IKBKAP (inhibitor of kappa light polypeptide gene enhancer in B-cells, kinase complex-associated protein), Sus scrofa

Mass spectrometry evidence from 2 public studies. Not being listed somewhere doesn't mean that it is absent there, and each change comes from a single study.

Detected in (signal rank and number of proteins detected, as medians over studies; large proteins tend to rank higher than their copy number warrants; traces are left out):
granulosa cells — #1900 of 4300 (1 study)
left atrium — #2300 of 5200 (1 study)
right atrium — #2400 of 5200 (1 study)
left ventricle — #2500 of 5000 (1 study)
right ventricle — #2700 of 5000 (1 study)